**Sus scrofa BYSL (Bystin like)**

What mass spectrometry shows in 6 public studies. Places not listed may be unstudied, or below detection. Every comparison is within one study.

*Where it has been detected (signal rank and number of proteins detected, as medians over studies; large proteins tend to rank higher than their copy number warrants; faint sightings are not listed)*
* pancreatic ductal organoids — no. 2100 of 8300 (1 study)
* duodenum — no. 1700 of 3500 (1 study)
* anterior pituitary cells — no. 3400 of 6400 (1 study)
* pancreas — no. 3700 of 6500 (2 studies, 3500 to 3800)
* liver — no. 3700 of 5600 (1 study)